**P0434B04.35-1 – Os01g0150000 protein, Oryza sativa [Q5ZED1]**

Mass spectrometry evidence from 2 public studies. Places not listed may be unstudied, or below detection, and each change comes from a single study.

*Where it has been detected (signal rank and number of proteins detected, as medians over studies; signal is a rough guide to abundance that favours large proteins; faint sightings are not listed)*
- seedling | rank 2100 of 4200 (1 study)
- leaf | rank 3200 of 6200 (1 study)

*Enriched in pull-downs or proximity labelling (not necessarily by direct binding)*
- pull-downs from native extracts of 2-week-old rice seedlings | pull-down from GPX1-overexpressing line vs wild type | 3.6× (n=3)